PSB27-2 – Photosystem II D1 precursor processing protein PSB27-H2, chloroplastic in Arabidopsis thaliana

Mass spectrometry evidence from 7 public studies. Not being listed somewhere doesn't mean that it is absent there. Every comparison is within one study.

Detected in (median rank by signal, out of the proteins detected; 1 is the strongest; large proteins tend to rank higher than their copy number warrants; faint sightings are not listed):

- leaf — #1800 of 3300 (2 studies, 1200 to 2300)
- whole plant — #4000 of 7300 (2 studies, 2200 to 5900)

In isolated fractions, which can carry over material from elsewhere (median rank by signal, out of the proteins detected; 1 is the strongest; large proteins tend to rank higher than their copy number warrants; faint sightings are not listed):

- shoot, thylakoids — #680 of 2600 (1 study)

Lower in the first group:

- ciaf1-1 mutant vs wild type Col-0, in leaves of mature rosette of Arabidopsis thaliana: 1.5-fold (n=2)
- gun1-101 clpc1 double mutant (20 days) vs wild type (11 days), in seedlings of Arabidopsis thaliana Col-0: 3.8-fold (n=3)